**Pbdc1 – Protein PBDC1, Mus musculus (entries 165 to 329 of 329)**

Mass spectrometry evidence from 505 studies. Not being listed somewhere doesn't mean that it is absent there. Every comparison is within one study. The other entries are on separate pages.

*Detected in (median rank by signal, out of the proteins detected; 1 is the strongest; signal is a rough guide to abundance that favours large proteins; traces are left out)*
- Hoxb8-derived macrophages [#2100 of 5100 (2 studies, 1300 to 2900)]
- calvaria [#2000 of 4600 (1 study)]
- microglia [#2200 of 5600 (8 studies, middle half 2100 to 2600)]
- spleen B cells [#2300 of 5900 (2 studies, 1700 to 2900)]
- MutuDC cells [#2400 of 6400 (1 study)]
- back skin [#1800 of 3600 (1 study)]
- preosteoclasts [#2200 of 5600 (1 study)]
- sublingual gland [#1900 of 3900 (1 study)]
- colon [#2300 of 5700 (6 studies, 630 to 3600)]
- cerebral cortex [#2500 of 6700 (8 studies, middle half 2200 to 3700)]
- KP-1 cells [#1800 of 3600 (1 study)]
- MH22a cells [#2400 of 6300 (1 study)]
- diaphragm [#2400 of 6100 (1 study)]
- kidney [#2500 of 6600 (13 studies, middle half 2200 to 4200)]
- lens fiber cells [#1500 of 2300 (1 study)]
- lens [#1700 of 3100 (2 studies)]
- granulosa cells [#1700 of 3200 (1 study)]
- gonadal white adipocytes [#2700 of 7600 (1 study)]
- thalamus [#2900 of 8800 (1 study)]
- jejunum [#2300 of 5400 (3 studies, 2200 to 3600)]
- forebrain [#2700 of 7600 (1 study)]
- peritoneal exudate cells [#2200 of 4700 (1 study)]
- AML cells [#2400 of 5600 (1 study)]
- forepaw [#1900 of 3500 (1 study)]
- bone marrow inflammatory monocytes [#2600 of 6700 (1 study)]
- MEF cells [#2300 of 5100 (1 study)]
- bone marrow-derived macrophages (Mus musculus with Mycobacterium avium) [#1500 of 2100 (1 study)]
- brain [#2500 of 6000 (27 studies, middle half 2100 to 2900)]
- astrocytes [#2700 of 6800 (2 studies, 2000 to 3300)]
- MPC3 cells [#1600 of 2500 (1 study)]
- kidney medullary cells [#2100 of 4200 (1 study)]
- Neuro-2a cells [#2800 of 7200 (2 studies, 2400 to 3200)]
- sciatic nerve [#2700 of 6400 (5 studies, 1800 to 3200)]
- submandibular gland [#2100 of 3900 (1 study)]
- hippocampal neurons [#2900 of 7300 (2 studies, 1800 to 3900)]
- epididymal white adipose tissue [#2700 of 6200 (3 studies, 2200 to 2700)]
- cancer-associated fibroblasts [#2500 of 5500 (1 study)]
- bone marrow-derived dendritic cells (Mus musculus with Murine coronavirus) [#1700 of 2600 (1 study)]
- saliva [#1800 of 2700 (1 study)]
- embryo head [#3000 of 7400 (1 study)]
- brain endothelial cells [#2700 of 6400 (2 studies, 2600 to 2900)]
- gastrocnemius muscle [#2200 of 4100 (3 studies, 710 to 3100)]
- ventral tegmental area [#2000 of 3200 (1 study)]
- pancreas [#3000 of 7400 (2 studies, 2100 to 4000)]
- peritoneal mast cells [#2400 of 4700 (1 study)]
- blood basophils [#2100 of 3700 (1 study)]
- bone marrow-derived dendritic cells [#2000 of 3200 (1 study)]
- kidney glomerulus [#3300 of 8800 (1 study)]
- soleus muscle [#2400 of 4800 (3 studies, 2100 to 3300)]
- heart [#2500 of 4800 (12 studies, middle half 1800 to 2700)]
- cultured hippocampal neurons [#2400 of 4400 (1 study)]
- hippocampus [#2600 of 5400 (22 studies, middle half 2200 to 2800)]
- Paneth cells [#2400 of 4600 (1 study)]
- subcutaneous white adipose tissue [#2800 of 6100 (3 studies, 1900 to 3400)]
- aorta [#2400 of 4400 (3 studies, 2100 to 2600)]
- hypothalamus [#2800 of 6200 (6 studies, 1300 to 3600)]
- E0771 cells [#2800 of 6000 (1 study)]
- prefrontal cortex [#2700 of 5600 (4 studies, 2300 to 3300)]
- striatum [#2900 of 6100 (6 studies, 1700 to 3500)]
- glomeruli [#3700 of 9700 (1 study)]
- colon epithelial cells [#3100 of 6800 (3 studies, 1100 to 3500)]
- liver sinusoidal endothelial cells [#3000 of 6500 (1 study)]
- osteoclasts [#2200 of 3400 (1 study)]
- lung neutrophils [#2400 of 3800 (1 study)]
- brown adipose tissue [#2800 of 5300 (4 studies, 2600 to 5300)]
- CGR8 cells [#3000 of 6000 (1 study)]
- cerebellum [#3200 of 6600 (5 studies, 2000 to 4000)]
- intestinal epithelial cells [#3400 of 7300 (1 study)]
- olfactory bulb [#2800 of 4800 (2 studies, 1900 to 3600)]
- left atrium [#3000 of 5500 (1 study)]
- Paneth cells (Mus musculus with Salmonella enterica) [#2800 of 4600 (1 study)]
- heart left ventricle [#3000 of 5000 (1 study)]
- dorsal root ganglion [#3700 of 7900 (3 studies, 2800 to 4900)]
- liver [#3200 of 6000 (40 studies, middle half 2700 to 3800)]
- colon epithelium (Mus musculus with Citrobacter rodentium) [#3400 of 6300 (1 study)]
- small intestine epithelium [#2800 of 4200 (2 studies, 2300 to 3300)]
- kidney tubules [#3500 of 6600 (1 study)]
- activated CD4+ T cells [#3000 of 4800 (1 study)]
- cortical neurons [#3400 of 6000 (5 studies, 1200 to 5000)]
- right ventricle [#3100 of 4900 (3 studies, 2300 to 3300)]
- right atrium [#3300 of 5500 (1 study)]
- adipose tissue [#3600 of 6500 (1 study)]
- left ventricle [#3200 of 4800 (3 studies, 2200 to 3200)]
- dentate gyrus [#3100 of 4700 (1 study)]
- glomerulus [#3600 of 6200 (2 studies, 3200 to 4000)]
- hepatocytes [#4000 of 7600 (3 studies, 1300 to 5400)]
- cortical neurons (Mus musculus with West Nile virus) [#3300 of 4800 (1 study)]
- subcutaneous adipose tissue [#3900 of 6200 (2 studies, 2500 to 5200)]
- visceral adipose tissue [#5000 of 8700 (1 study)]
- primary neurons [#5400 of 9200 (1 study)]

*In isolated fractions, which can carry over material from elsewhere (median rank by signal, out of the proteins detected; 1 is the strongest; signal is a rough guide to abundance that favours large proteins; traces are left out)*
- mesothelial cells, cytosol [#640 of 4200 (1 study)]
- embryonic stem cells, nucleus [#680 of 4200 (1 study)]
- hepatic stellate cells, cytosol [#630 of 3100 (1 study)]
- bone marrow, cytoplasm [#1000 of 7300 (1 study)]
- stem cells, chromatin [#810 of 4300 (1 study)]
- embryonic stem cells, cytosol [#860 of 3300 (1 study)]
- C2C12 cells, cytoplasm [#1300 of 6900 (1 study)]
- small intestinal epithelial cells, cytosol [#1200 of 4900 (1 study)]

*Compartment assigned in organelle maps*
- cytoplasm [liver]

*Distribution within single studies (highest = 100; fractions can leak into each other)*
- thymus 100, spleen 68, lung 13
- BV-2 cells 100, cultured microglia 14, microglia 12
- brain 100, kidney 54, liver 53
- fractions of neural stem cells: cytosol 100, whole 62, nucleus 21
- fractions of 4T1 cells: large extracellular vesicles 100, 2800 g pellet 92, blebbisomes 92, small extracellular vesicles 75, down to motile vesicles 40

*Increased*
- LPS + IL-4 stimulation vs naive [primary B cells from mouse lymph nodes, activated in culture]: 1.6-fold (n=3)
- activated vs naive [primary B cells from mouse lymph nodes]: 2.5-fold (n=3)
- anti-CD40 (40 h) vs naive [B cells purified from lymph nodes of adult C57BL/6 mice]: 1.8-fold (n=3)
- anti-IgM (40 h) vs naive [B cells purified from lymph nodes of adult C57BL/6 mice]: 2-fold (n=3)
- anti-IgM + anti-CD40 (40 h) vs naive [B cells purified from lymph nodes of adult C57BL/6 mice]: 2.1-fold (n=3)
- anti-IgM + anti-CD40 + IL-4 (40 h) vs naive [B cells purified from lymph nodes of adult C57BL/6 mice]: 2.1-fold (n=3)
- anti-IgM + IL-4 (40 h) vs naive [B cells purified from lymph nodes of adult C57BL/6 mice]: 1.8-fold (n=3)
- mTOR inhibitor (5 days) vs normal E4.5 [single pre-implantation mouse embryos]: 1.7-fold (n=4)
- neonatal vs normal-hearing adult [cochleae of male BALB/c mice vs cochleae of adult male BALB/c mice]: 2.4-fold (n=3)
- day 3 vs day 0 of reprogramming, CYLD-deficient [mouse embryonic fibroblasts and early iPSC colonies during reprogramming with Yamanaka factors]: 4.4-fold (n=3)
- 48 h of epiblast-like cell induction vs untreated [mouse embryonic stem cells (E14TG2a) differentiated towards epiblast-like cells]: 1.8-fold (n=4)
- 72 h of epiblast-like cell induction vs untreated [mouse embryonic stem cells (E14TG2a) differentiated towards epiblast-like cells]: 1.7-fold (n=4)
- epiblast-like cells (48 h differentiation) vs naive embryonic stem cells, both wild type [epiblast-like cells differentiated for 48 h from mouse J1 embryonic stem cells vs naive mouse J1 embryonic stem cells cultured in 2i/LIF]: 1.5-fold (n=3)
- medium from Atg7 knockout adipocytes vs medium from wild type adipocytes, both on high-fat diet [medium conditioned for 24 h by gonadal white adipose tissue adipocytes from high-fat-diet-fed mice]: 2-fold (n=4)
- heterozygous Chchd10 mutant knock-in vs wild type [heart tissue of mice]: 1.6-fold (n=4)
- LPS (24 h) vs untreated [immortalized mouse macrophages (wild type)]: 1.6-fold (n=3)
- LPS (24 h) vs untreated, in MARCKS knockout cells [immortalized mouse macrophages with CRISPR MARCKS knockout]: 1.6-fold (n=3)
- high-fat diet-induced obesity vs chow-fed control [inguinal white adipose tissue of adult male C57BL/6J mice]: 2-fold (n=5)
- wild-type Citrobacter rodentium infection vs uninfected [intestinal epithelial cells isolated from the colon of mice]: 1.3-fold (n=2)
- ethanol vs untreated, in wild-type cells [mouse kidney medullary (KM) cells]: 2.1-fold (n=3)
- ethanol vs untreated, in Bbs4 knockout cells [mouse kidney medullary (KM) cells]: 2.1-fold (n=3)
- hepatocyte-specific HyD-LIR-Venus expression (Alb-Cre) vs HyD-LIR flox/flox control without Cre [livers of 5-week-old HyD-LIR flox/flox mice]: 1.7-fold
- CCl4 vs olive oil control [liver of male C57BL/6 mice]: 1.3-fold (n=3)
- hepatocyte Tsc1 knockout with RagA GTP vs wild type [livers of adult female mice after 24 h fasting]: 1.6-fold (n=4)
- liver-specific Lonp1 knockout vs wild type [liver of mice]: 2-fold (n=3)
- valinomycin with oleic acid vs valinomycin alone [mouse NIH-3T3 fibroblasts]: 1.9-fold (n=3)
- round spermatids vs late diplotene spermatocytes [sorted male germ cells from mouse testis]: 1.7-fold (n=3)
- activated (CD11a-positive) vs control (CD11a-negative) CD4+ T cells, in wild-type mice [flow-sorted splenic CD4+ T cells from Plasmodium chabaudi-infected mice at day 6 of infection]: 1.9-fold (n=3)
- activated (CD11a-positive) vs control (CD11a-negative) CD4+ T cells, in P2rx7 knockout mice [flow-sorted splenic CD4+ T cells from Plasmodium chabaudi-infected mice at day 6 of infection]: 1.8-fold (n=3)

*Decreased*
- trametinib plus nintedanib (3 days) vs untreated [secreted proteins in concentrated culture supernatant of mouse 9091 pancreatic cancer cells]: 1.7-fold (n=3)
- trametinib plus nintedanib (7 days) vs untreated [secreted proteins in concentrated culture supernatant of mouse 9091 pancreatic cancer cells]: 1.7-fold (n=3)
- Compound 27 Elovl1 inhibitor (7 days) vs vehicle [membrane fraction of bone marrow cells from INR leukemic mice co-cultured with bone marrow endothelial cells]: 2.3-fold (n=3)
- CRM12 C. rodentium-attached cells (6 dpi) vs uninfected [EpCAM+ colonic epithelial cells sorted from distal colon of C57BL/6 mice]: 1.4-fold (n=3)
- C. rodentium-attached vs non-attached cells, wild-type infection at 6 dpi [EpCAM+ colonic epithelial cells sorted from distal colon of C57BL/6 mice]: 1.6-fold (n=3)
- C. rodentium-attached vs non-attached cells, CRM12 infection at 6 dpi [EpCAM+ colonic epithelial cells sorted from distal colon of C57BL/6 mice]: 1.6-fold (n=3)
- XO vs XX wild type [female 1.8 XX mouse embryonic stem cells]: 1.5-fold (n=6)
- RAPIDASH eluate vs sucrose cushion pellet [ribosome-associated proteins enriched by RAPIDASH from mouse E14 embryonic stem cells vs ribosome-containing sucrose cushion pellet from mouse E14 embryonic stem cells]: 1.9-fold (n=3)
- day 4 neutrophils vs day 0 progenitors, control cells [neutrophils differentiated from mouse Hoxb8 cells for 4 days vs mouse Hoxb8 cell-derived progenitors, before differentiation]: 2.1-fold (n=3)
- differentiated enterocyte-like state (Wnt inhibition with IWP-2) vs crypt-like state (Wnt stimulation with CHIR99021) [mini-gut organoids grown from mouse Lgr5+ intestinal stem cells in Matrigel]: 1.6-fold (n=3)
- differentiated (Wnt inhibition, IWP-2) vs crypt-like (Wnt stimulation, CHIR99021) [mini-gut organoids grown in Matrigel from mouse Lgr5+ intestinal stem cells]: 1.6-fold (n=3)
- 4 weeks vs 1 week of age [kidney of C57BL/6J mice]: 2.2-fold (n=10)
- NPLC0393 vs no NPLC0393, both with CCl4 [liver of male C57BL/6 mice]: 1.3-fold (n=3)
- Ndufs4 knockout vs non-targeting control [allograft tumors of mouse melanoma cells grown in C57BL/6 mice]: 2.9-fold (n=4)
- E15.5 vs E14 [neocortex lysate of CD-1 mice]: 3.2-fold (n=3)
- 24 h 2D culture of primary hepatocytes vs whole liver [primary hepatocytes isolated from liver of adult male C57BL/6NTac mice and 2D-cultured vs liver of adult male C57BL/6NTac mice]: 1.7-fold (n=8)

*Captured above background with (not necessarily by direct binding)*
- 10 µM sterculic acid vs vehicle, both after 100 ng/mL LPS for 24 h [streptavidin pull-downs of biotin-tetrazine clicked proteins from mouse DC2.4 dendritic cells]: 2.6-fold (n=3)
- APEX2 labeling vs APEX2-negative control [streptavidin pull-downs from striatum of adult mice with APEX2 expressed in dopaminergic neurons]: quantified only in Str APEX2 (n=4)

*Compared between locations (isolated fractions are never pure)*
- MoVes vs small EVs [extracellular vesicles from mouse 4T1 breast cancer cells]: 1.7-fold lower (n=3)
- MoVes vs large EVs [extracellular vesicles from mouse 4T1 breast cancer cells]: 2.9-fold lower (n=3)
- brain capillary fraction vs whole brain lysate [Mus musculus]: 3.4-fold lower (n=4)
- kidney vs brain [Mus musculus]: 1.9-fold lower (n=2)
- left atrium vs left ventricle [heart tissue of mice]: 2-fold higher (n=3)
- liver vs brain [Mus musculus]: 1.9-fold lower (n=2)
- nucleus vs whole cell input [mouse neural stem cells]: 3-fold lower (n=4)
- nucleus vs cytosol [mouse neural stem cells]: 4.9-fold lower (n=4)
- TIS vs parental cell lysate [Mus musculus T-cell blasts]: 1.7-fold lower (n=3)
- exosomes vs parental cell lysate [Mus musculus T-cell blasts]: 3.9-fold lower (n=3)
- TIS vs parental cell lysate [Mus musculus T-cell blasts]: 5.3-fold lower (n=3)
- exosomes vs parental cell lysate [Mus musculus T-cell blasts]: 1.6-fold lower (n=3)

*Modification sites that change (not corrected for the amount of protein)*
- S159 phosphorylation (Q9D0B6): high KCl (56 mM, 5 min) vs low KCl (5.6 mM, 5 min) [cultured hippocampal neurons from mouse embryos (DIV21)]: 2.1-fold higher (n=4)
- Y117 phosphotyrosine (Q9D0B6): Fgfr2 lacking exon 18 vs full-length Fgfr2 [mouse NMuMG mammary epithelial cells stably expressing the indicated construct]: 2.1-fold higher (n=3)